# Gallus gallus AMPD2, AMP deaminase

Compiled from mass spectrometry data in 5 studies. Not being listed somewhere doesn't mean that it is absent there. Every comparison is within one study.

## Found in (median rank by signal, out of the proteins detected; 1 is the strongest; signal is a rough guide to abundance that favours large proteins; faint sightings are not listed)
- brain  #1500 of 6300 (1 study)
- chondrogenic micromass culture  #2000 of 5900 (1 study)
- midbrain  #2200 of 5800 (1 study)
- DT40 cells  #2700 of 4100 (1 study)
- liver  #3300 of 5300 (1 study)